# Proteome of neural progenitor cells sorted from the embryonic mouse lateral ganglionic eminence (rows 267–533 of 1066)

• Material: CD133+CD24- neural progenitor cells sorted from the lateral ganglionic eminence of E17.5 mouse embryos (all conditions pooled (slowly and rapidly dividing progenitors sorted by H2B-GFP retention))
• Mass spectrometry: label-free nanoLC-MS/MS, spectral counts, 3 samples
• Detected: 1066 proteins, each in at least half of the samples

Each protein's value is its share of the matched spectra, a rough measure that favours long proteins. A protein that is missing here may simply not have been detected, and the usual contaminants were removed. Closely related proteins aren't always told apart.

| rank | symbol | description | abundance (%) |
| --- | --- | --- | --- |
| 267 | Rpl30 | Large ribosomal subunit protein eL30 | 0.11 |
| 268 | Rpl18 | Large ribosomal subunit protein eL18 | 0.11 |
| 269 | Nono | Non-POU domain-containing octamer-binding protein | 0.11 |
| 270 | Efhd2 | EF-hand domain-containing protein D2 | 0.11 |
| 271 | Tnc | Tenascin | 0.11 |
| 272 | Rps23 | Small ribosomal subunit protein uS12 | 0.11 |
| 273 | Cbx3 | Chromobox protein homolog 3 | 0.11 |
| 274 | Smc4 | Structural maintenance of chromosomes protein 4 | 0.11 |
| 275 | Eif3l | Eukaryotic translation initiation factor 3 subunit L | 0.11 |
| 276 | Ywhab | 14-3-3 protein beta/alpha | 0.11 |
| 277 | Rcn2 | Reticulocalbin-2 | 0.11 |
| 278 | Ldha | L-lactate dehydrogenase A chain | 0.11 |
| 279 | Numa1 | Nuclear mitotic apparatus protein 1 | 0.11 |
| 280 | Ndrg2 | Protein NDRG2 | 0.11 |
| 281 | Rps16 | Small ribosomal subunit protein uS9 | 0.11 |
| 282 | Rps15a | Small ribosomal subunit protein uS8 | 0.11 |
| 283 | Ppib | Peptidyl-prolyl cis-trans isomerase B | 0.11 |
| 284 | Elavl1 | ELAV-like protein 1 | 0.11 |
| 285 | Ywhah | 14-3-3 protein eta | 0.11 |
| 286 | Tnpo1 | Transportin-1 | 0.11 |
| 287 | Msh2 | DNA mismatch repair protein Msh2 | 0.11 |
| 288 | Ppp1ca | Serine/threonine-protein phosphatase PP1-alpha catalytic subunit | 0.11 |
| 289 | Psma7 | Proteasome subunit alpha type-7 | 0.11 |
| 290 | Ube2n | Ubiquitin-conjugating enzyme E2 N | 0.11 |
| 291 | Eif4g1 | Eukaryotic translation initiation factor 4 gamma 1 | 0.11 |
| 292 | Caprin1 | Caprin-1 | 0.11 |
| 293 | Srsf1 | Serine/arginine-rich splicing factor 1 | 0.11 |
| 294 | Rpl27a | Large ribosomal subunit protein uL15 | 0.11 |
| 295 | Calm1 | Calmodulin-1 | 0.11 |
| 296 | Eif3f | Eukaryotic translation initiation factor 3 subunit F | 0.11 |
| 297 | Dnmt1 | DNA (cytosine-5)-methyltransferase 1 | 0.11 |
| 298 | Sars1 | Serine--tRNA ligase, cytoplasmic | 0.11 |
| 299 | Psip1 | PC4 and SFRS1-interacting protein | 0.1 |
| 300 | Rpl15 | Large ribosomal subunit protein eL15 | 0.1 |
| 301 | Septin7 | Septin-7 | 0.1 |
| 302 | Ctbp2 | C-terminal-binding protein 2 | 0.1 |
| 303 | Prps1 | Ribose-phosphate pyrophosphokinase 1 | 0.1 |
| 304 | Mapk1 | Mitogen-activated protein kinase 1 | 0.1 |
| 305 | Dstn | Destrin | 0.1 |
| 306 | Rps6 | Small ribosomal subunit protein eS6 | 0.1 |
| 307 | Tpm4 | Tropomyosin alpha-4 chain | 0.1 |
| 308 | Hp1bp3 | Heterochromatin protein 1-binding protein 3 | 0.1 |
| 309 | Ybx1 | Y-box-binding protein 1 | 0.1 |
| 310 | Eif2s1 | Eukaryotic translation initiation factor 2 subunit 1 | 0.1 |
| 311 | Pafah1b1 | Platelet-activating factor acetylhydrolase IB subunit beta | 0.1 |
| 312 | Rpl11 | Large ribosomal subunit protein uL5 | 0.1 |
| 313 | Sgta | Small glutamine-rich tetratricopeptide repeat-containing protein alpha | 0.1 |
| 314 | Uqcrc2 | Cytochrome b-c1 complex subunit 2, mitochondrial | 0.1 |
| 315 | Psmc1 | 26S proteasome regulatory subunit 4 | 0.1 |
| 316 | Slc25a3 | Solute carrier family 25 member 3 | 0.1 |
| 317 | Ddx19a | ATP-dependent RNA helicase DDX19A | 0.1 |
| 318 | Csnk2a1 | Casein kinase II subunit alpha | 0.1 |
| 319 | Etfa | Electron transfer flavoprotein subunit alpha, mitochondrial | 0.1 |
| 320 | Sf3b3 | Splicing factor 3B subunit 3 | 0.1 |
| 321 | Etf1 | Eukaryotic peptide chain release factor subunit 1 | 0.1 |
| 322 | Pebp1 | Phosphatidylethanolamine-binding protein 1 | 0.1 |
| 323 | Copb1 | Coatomer subunit beta | 0.1 |
| 324 | Ptbp2 | Polypyrimidine tract-binding protein 2 | 0.1 |
| 325 | Snrpd2 | Small nuclear ribonucleoprotein Sm D2 | 0.1 |
| 326 | Dek | Protein DEK | 0.1 |
| 327 | Prpf8 | Pre-mRNA-processing-splicing factor 8 | 0.099 |
| 328 | Acaa2 | 3-ketoacyl-CoA thiolase, mitochondrial | 0.099 |
| 329 | Atp1a2 | Sodium/potassium-transporting ATPase subunit alpha-2 | 0.099 |
| 330 | Rtcb | RNA-splicing ligase RtcB homolog | 0.099 |
| 331 | Rpl27 | Large ribosomal subunit protein eL27 | 0.099 |
| 332 | Sdha | Succinate dehydrogenase [ubiquinone] flavoprotein subunit, mitochondrial | 0.099 |
| 333 | Phb1 | Prohibitin 1 | 0.098 |
| 334 | Ap1b1 | AP-1 complex subunit beta-1 | 0.098 |
| 335 | Eif3e | Eukaryotic translation initiation factor 3 subunit E | 0.098 |
| 336 | Rpl31 | Large ribosomal subunit protein eL31 | 0.097 |
| 337 | Dpysl5 | Dihydropyrimidinase-related protein 5 | 0.097 |
| 338 | Rpl5 | Large ribosomal subunit protein uL18 | 0.097 |
| 339 | Psmd6 | 26S proteasome non-ATPase regulatory subunit 6 | 0.097 |
| 340 | Srsf5 | Serine/arginine-rich splicing factor 5 | 0.097 |
| 341 | Anxa6 | Annexin A6 | 0.096 |
| 342 | Anxa2 | Annexin A2 | 0.095 |
| 343 | Kif5b | Kinesin-1 heavy chain | 0.095 |
| 344 | Rrm1 | Ribonucleoside-diphosphate reductase large subunit | 0.095 |
| 345 | Kars1 | Lysine--tRNA ligase | 0.095 |
| 346 | Psmd13 | 26S proteasome non-ATPase regulatory subunit 13 | 0.094 |
| 347 | Dcps | m7GpppX diphosphatase | 0.094 |
| 348 | Fdps | Farnesyl pyrophosphate synthase | 0.094 |
| 349 | Rps7 | Small ribosomal subunit protein eS7 | 0.094 |
| 350 | Psmd8 | 26S proteasome non-ATPase regulatory subunit 8 | 0.094 |
| 351 | Dpysl3 | Dihydropyrimidinase-related protein 3 | 0.094 |
| 352 | Tpm3-rs7 | Tropomyosin 3, related sequence 7 | 0.094 |
| 353 | U2af2 | Splicing factor U2AF 65 kDa subunit | 0.093 |
| 354 | Pgk1 | Phosphoglycerate kinase 1 | 0.093 |
| 355 | Qki | KH domain-containing RNA-binding protein QKI | 0.093 |
| 356 | Rps13 | Small ribosomal subunit protein uS15 | 0.093 |
| 357 | Rps14 | Small ribosomal subunit protein uS11 | 0.093 |
| 358 | Prpf19 | Pre-mRNA-processing factor 19 | 0.092 |
| 359 | Eif4a3 | Eukaryotic initiation factor 4A-III | 0.092 |
| 360 | Hnrnpab | Heterogeneous nuclear ribonucleoprotein A/B | 0.092 |
| 361 | Arhgdia | Rho GDP-dissociation inhibitor 1 | 0.092 |
| 362 | Eprs1 | Bifunctional glutamate/proline--tRNA ligase | 0.092 |
| 363 | Fus | RNA-binding protein FUS | 0.092 |
| 364 | Ldhb | L-lactate dehydrogenase B chain | 0.091 |
| 365 | Gstm1 | Glutathione S-transferase Mu 1 | 0.09 |
| 366 | Atp5pd | ATP synthase peripheral stalk subunit d, mitochondrial | 0.09 |
| 367 | Srsf6 | Serine/arginine-rich splicing factor 6 | 0.09 |
| 368 | Top1 | DNA topoisomerase 1 | 0.09 |
| 369 | Rhoc | Rho-related GTP-binding protein RhoC | 0.09 |
| 370 | Dync1li2 | Cytoplasmic dynein 1 light intermediate chain 2 | 0.089 |
| 371 | Acadl | Long-chain specific acyl-CoA dehydrogenase, mitochondrial | 0.089 |
| 372 | Glrx3 | Glutaredoxin-3 | 0.088 |
| 373 | Rpl23 | Large ribosomal subunit protein uL14 | 0.088 |
| 374 | Snrpb | Small nuclear ribonucleoprotein-associated protein B | 0.088 |
| 375 | Pdcd5 | Programmed cell death protein 5 | 0.088 |
| 376 | Fubp3 | K Homology domain-containing protein | 0.087 |
| 377 | Txn | Thioredoxin | 0.087 |
| 378 | Rps21 | Small ribosomal subunit protein eS21 | 0.087 |
| 379 | Actr1a | Alpha-centractin | 0.087 |
| 380 | Vdac2 | Non-selective voltage-gated ion channel VDAC2 | 0.087 |
| 381 | Ssrp1 | FACT complex subunit SSRP1 | 0.087 |
| 382 | Rps25 | Small ribosomal subunit protein eS25 | 0.086 |
| 383 | Phb2 | Prohibitin-2 | 0.086 |
| 384 | Atp5f1c | ATP synthase F(1) complex subunit gamma, mitochondrial | 0.086 |
| 385 | Snrpa | U1 small nuclear ribonucleoprotein A | 0.086 |
| 386 | Sf1 | Splicing factor 1 | 0.086 |
| 387 | Dnaja1 | DnaJ homolog subfamily A member 1 | 0.086 |
| 388 | Dbn1 | Drebrin | 0.085 |
| 389 | Ivd | Isovaleryl-CoA dehydrogenase, mitochondrial | 0.085 |
| 390 | Rbm39 | RNA-binding protein 39 | 0.085 |
| 391 | Arl3 | ADP-ribosylation factor-like protein 3 | 0.085 |
| 392 | Map2 | Microtubule-associated protein 2 | 0.085 |
| 393 | Acss1 | Acetyl-coenzyme A synthetase 2-like, mitochondrial | 0.084 |
| 394 | Ddx6 | Probable ATP-dependent RNA helicase DDX6 | 0.084 |
| 395 | Hint1 | Adenosine 5'-monophosphoramidase HINT1 | 0.084 |
| 396 | Coro1c | Coronin-1C | 0.084 |
| 397 | Sf3a1 | Splicing factor 3A subunit 1 | 0.084 |
| 398 | Fabp5 | Fatty acid-binding protein 5 | 0.083 |
| 399 | Tcea1 | Transcription elongation factor A protein 1 | 0.083 |
| 400 | Snrpa1 | U2 small nuclear ribonucleoprotein A' | 0.083 |
| 401 | Eif2s2 | Eukaryotic translation initiation factor 2 subunit 2 | 0.083 |
| 402 | Clic4 | Chloride intracellular channel protein 4 | 0.083 |
| 403 | Hdlbp | Vigilin | 0.082 |
| 404 | Arf4 | ADP-ribosylation factor 4 | 0.082 |
| 405 | Eif3i | Eukaryotic translation initiation factor 3 subunit I | 0.082 |
| 406 | Uba2 | SUMO-activating enzyme subunit 2 | 0.082 |
| 407 | Anp32e | Acidic leucine-rich nuclear phosphoprotein 32 family member E | 0.082 |
| 408 | Ubap2l | Ubiquitin-associated protein 2-like | 0.081 |
| 409 | Magohb | Protein mago nashi homolog 2 | 0.081 |
| 410 | Pfkl | ATP-dependent 6-phosphofructokinase, liver type | 0.08 |
| 411 | Pcna | Proliferating cell nuclear antigen | 0.08 |
| 412 | Ruvbl2 | RuvB-like 2 | 0.08 |
| 413 | Twf1 | Twinfilin-1 | 0.08 |
| 414 | Ddost | Dolichyl-diphosphooligosaccharide--protein glycosyltransferase 48 kDa subunit | 0.08 |
| 415 | Hnrnpa0 | Heterogeneous nuclear ribonucleoprotein A0 | 0.08 |
| 416 | Rab2a | Ras-related protein Rab-2A | 0.079 |
| 417 | Rps20 | Small ribosomal subunit protein uS10 | 0.079 |
| 418 | Snx3 | Sorting nexin-3 | 0.079 |
| 419 | Eif4g2 | Eukaryotic translation initiation factor 4 gamma 2 | 0.078 |
| 420 | Psmd4 | 26S proteasome non-ATPase regulatory subunit 4 | 0.078 |
| 421 | Dnajc8 | DnaJ homolog subfamily C member 8 | 0.078 |
| 422 | Ezr | Ezrin | 0.078 |
| 423 | Otub1 | Ubiquitin thioesterase OTUB1 | 0.078 |
| 424 | Hadha | Trifunctional enzyme subunit alpha, mitochondrial | 0.078 |
| 425 | Ubqln2 | Ubiquilin-2 | 0.078 |
| 426 | Gnb1 | Guanine nucleotide-binding protein G(I)/G(S)/G(T) subunit beta-1 | 0.078 |
| 427 | Asrgl1 | Isoaspartyl peptidase/L-asparaginase | 0.078 |
| 428 | Smarcc2 | SWI/SNF complex subunit SMARCC2 | 0.077 |
| 429 | Gnao1 | Guanine nucleotide-binding protein G(o) subunit alpha | 0.077 |
| 430 | Smc3 | Structural maintenance of chromosomes protein 3 | 0.077 |
| 431 | Arcn1 | Coatomer subunit delta | 0.077 |
| 432 | Rars1 | Arginine--tRNA ligase, cytoplasmic | 0.077 |
| 433 | Msi1 | RNA-binding protein Musashi homolog 1 | 0.077 |
| 434 | Akr1b1 | Aldo-keto reductase family 1 member B1 | 0.077 |
| 435 | RTRAF | RNA transcription, translation and transport factor protein | 0.077 |
| 436 | Cdk1 | Cyclin-dependent kinase 1 | 0.077 |
| 437 | Ddah1 | N(G),N(G)-dimethylarginine dimethylaminohydrolase 1 | 0.076 |
| 438 | Rps5 | Small ribosomal subunit protein uS7 | 0.076 |
| 439 | Ctnna1 | Catenin alpha-1 | 0.076 |
| 440 | Lig1 | DNA ligase 1 | 0.076 |
| 441 | Hnrnpul2 | Heterogeneous nuclear ribonucleoprotein U-like protein 2 | 0.076 |
| 442 | Hsph1 | Heat shock protein 105 kDa | 0.076 |
| 443 | Rpl24 | Large ribosomal subunit protein eL24 | 0.076 |
| 444 | Dut | Deoxyuridine 5'-triphosphate nucleotidohydrolase | 0.076 |
| 445 | Pde1b | Dual specificity calcium/calmodulin-dependent 3',5'-cyclic nucleotide phosphodiesterase 1B | 0.075 |
| 446 | Psmc4 | 26S proteasome regulatory subunit 6B | 0.075 |
| 447 | Nudt21 | Cleavage and polyadenylation specificity factor subunit 5 | 0.075 |
| 448 | Rdx | Radixin | 0.075 |
| 449 | Nudc | Nuclear migration protein nudC | 0.074 |
| 450 | Dctn2 | Dynactin subunit 2 | 0.074 |
| 451 | Rtn1 | Reticulon-1 | 0.074 |
| 452 | Dnajc9 | DnaJ homolog subfamily C member 9 | 0.074 |
| 453 | Rpl13 | Large ribosomal subunit protein eL13 | 0.074 |
| 454 | Glul | Glutamine synthetase | 0.073 |
| 455 | Rab1a | Ras-related protein Rab-1A | 0.073 |
| 456 | Rangap1 | Ran GTPase-activating protein 1 | 0.073 |
| 457 | Cat | Catalase | 0.072 |
| 458 | Cad | Multifunctional protein CAD | 0.072 |
| 459 | Elob | Elongin-B | 0.072 |
| 460 | Rpn2 | Dolichyl-diphosphooligosaccharide--protein glycosyltransferase subunit 2 | 0.072 |
| 461 | Ganab | Neutral alpha-glucosidase AB | 0.071 |
| 462 | Rlbp1 | Retinaldehyde-binding protein 1 | 0.071 |
| 463 | Echs1 | Enoyl-CoA hydratase, mitochondrial | 0.071 |
| 464 | Ube2k | Ubiquitin-conjugating enzyme E2 K | 0.071 |
| 465 | Eif3j1 | Eukaryotic translation initiation factor 3 subunit J-A | 0.071 |
| 466 | Cnpy2 | Protein canopy homolog 2 | 0.07 |
| 467 | Acat1 | Acetyl-CoA acetyltransferase, mitochondrial | 0.07 |
| 468 | Psme1 | Proteasome activator complex subunit 1 | 0.07 |
| 469 | Acaa1a | 3-ketoacyl-CoA thiolase A, peroxisomal | 0.07 |
| 470 | Eif3d | Eukaryotic translation initiation factor 3 subunit D | 0.07 |
| 471 | Vdac3 | Non-selective voltage-gated ion channel VDAC3 | 0.069 |
| 472 | Kpna3 | Importin subunit alpha-4 | 0.069 |
| 473 | Hspe1 | 10 kDa heat shock protein, mitochondrial | 0.069 |
| 474 | Ppp1r7 | Protein phosphatase 1 regulatory subunit 7 | 0.068 |
| 475 | Psmc3 | 26S proteasome regulatory subunit 6A | 0.068 |
| 476 | Dynll1 | Dynein light chain 1, cytoplasmic | 0.068 |
| 477 | Ranbp1 | Ran-specific GTPase-activating protein | 0.067 |
| 478 | Gmps | GMP synthase [glutamine-hydrolyzing] | 0.067 |
| 479 | Wars1 | Tryptophan--tRNA ligase, cytoplasmic | 0.067 |
| 480 | Cpsf6 | Cleavage and polyadenylation specificity factor subunit 6 | 0.067 |
| 481 | Abce1 | ATP-binding cassette sub-family E member 1 | 0.067 |
| 482 | Rps27 | Small ribosomal subunit protein eS27 | 0.066 |
| 483 | Ppm1g | Protein phosphatase 1G | 0.066 |
| 484 | Ppp2ca | Serine/threonine-protein phosphatase 2A catalytic subunit alpha isoform | 0.066 |
| 485 | Dpysl4 | Dihydropyrimidinase-related protein 4 | 0.065 |
| 486 | Hnrnpll | Heterogeneous nuclear ribonucleoprotein L-like | 0.065 |
| 487 | Arpc4 | Actin-related protein 2/3 complex subunit 4 | 0.065 |
| 488 | Tufm | Elongation factor Tu, mitochondrial | 0.065 |
| 489 | Dynlrb1 | Dynein light chain roadblock-type 1 | 0.064 |
| 490 | Npc2 | NPC intracellular cholesterol transporter 2 | 0.064 |
| 491 | Gstp1 | Glutathione S-transferase P 1 | 0.064 |
| 492 | Hspa4 | Heat shock 70 kDa protein 4 | 0.064 |
| 493 | Cacybp | Calcyclin-binding protein | 0.063 |
| 494 | Rpl28 | Large ribosomal subunit protein eL28 | 0.063 |
| 495 | Strap | Serine-threonine kinase receptor-associated protein | 0.063 |
| 496 | Acsf2 | Medium-chain acyl-CoA ligase ACSF2, mitochondrial | 0.063 |
| 497 | Rpl10 | Large ribosomal subunit protein uL16 | 0.063 |
| 498 | Bub3 | Mitotic checkpoint protein BUB3 | 0.063 |
| 499 | Prdx4 | Peroxiredoxin-4 | 0.063 |
| 500 | Tsn | Translin | 0.063 |
| 501 | H1-1 | Histone H1.1 | 0.063 |
| 502 | Lrrc59 | Leucine-rich repeat-containing protein 59 | 0.063 |
| 503 | Csde1 | Cold shock domain-containing protein E1 | 0.063 |
| 504 | Dync1i2 | Cytoplasmic dynein 1 intermediate chain 2 | 0.062 |
| 505 | Tra2b | Transformer-2 protein homolog beta | 0.062 |
| 506 | Mki67 | Proliferation marker protein Ki-67 | 0.061 |
| 507 | Sptbn1 | Spectrin beta chain, non-erythrocytic 1 | 0.061 |
| 508 | Snrpd3 | Small nuclear ribonucleoprotein Sm D3 | 0.061 |
| 509 | Rpl22 | Large ribosomal subunit protein eL22 | 0.061 |
| 510 | Psat1 | Phosphoserine aminotransferase | 0.061 |
| 511 | Cbx5 | Chromobox protein homolog 5 | 0.061 |
| 512 | Ctps1 | CTP synthase 1 | 0.061 |
| 513 | Dnaja2 | DnaJ homolog subfamily A member 2 | 0.061 |
| 514 | U2af1 | Splicing factor U2AF 35 kDa subunit | 0.06 |
| 515 | Mif | Macrophage migration inhibitory factor | 0.06 |
| 516 | Ube2l3 | Ubiquitin-conjugating enzyme E2 L3 | 0.06 |
| 517 | Cox6b1 | Cytochrome c oxidase subunit 6B1 | 0.06 |
| 518 | Rps10 | Small ribosomal subunit protein eS10 | 0.06 |
| 519 | Cdv3 | Protein CDV3 | 0.06 |
| 520 | Rpl19 | Large ribosomal subunit protein eL19 | 0.06 |
| 521 | Ube2i | SUMO-conjugating enzyme UBC9 | 0.06 |
| 522 | Eif1 | Eukaryotic translation initiation factor 1 | 0.06 |
| 523 | Myl12b | Myosin regulatory light chain 12B | 0.059 |
| 524 | Srrm2 | Serine/arginine repetitive matrix protein 2 | 0.059 |
| 525 | Rpa3 | Replication protein A 14 kDa subunit | 0.059 |
| 526 | Nmral1 | NmrA-like family domain-containing protein 1 | 0.059 |
| 527 | Ak3 | GTP:AMP phosphotransferase AK3, mitochondrial | 0.059 |
| 528 | Fam98b | Protein FAM98B | 0.059 |
| 529 | Top2b | DNA topoisomerase 2-beta | 0.059 |
| 530 | Rps17 | Small ribosomal subunit protein eS17 | 0.058 |
| 531 | Snrpd1 | Small nuclear ribonucleoprotein Sm D1 | 0.058 |
| 532 | Drg1 | Developmentally-regulated GTP-binding protein 1 | 0.058 |
| 533 | Uchl1 | Ubiquitin carboxyl-terminal hydrolase isozyme L1 | 0.058 |